## PTPRJ – protein-tyrosine-phosphatase, Sus scrofa [A0A287B2T2]

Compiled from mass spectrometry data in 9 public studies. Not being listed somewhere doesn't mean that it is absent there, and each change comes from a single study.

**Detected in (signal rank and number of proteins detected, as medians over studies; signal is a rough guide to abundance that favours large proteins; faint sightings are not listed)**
- anterior pituitary cells  rank 710 of 6400 (1 study)
- blood plasma  rank 490 of 1000 (1 study)
- lung  rank 3000 of 4600 (1 study)
- lung  rank 3600 of 6100 (1 study)
- pancreatic ductal organoids  rank 5400 of 8300 (1 study)

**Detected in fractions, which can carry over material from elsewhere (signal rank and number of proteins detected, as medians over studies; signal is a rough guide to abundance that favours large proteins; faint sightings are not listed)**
- seminal plasma, extracellular vesicles  rank 350 of 1700 (3 studies, 320 to 380)

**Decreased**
- abdominal sepsis with early APRV vs sham laparotomy [blood plasma of female Yorkshire pigs depleted of abundant proteins, 36 h into the experiment]: 1.7-fold (n=4)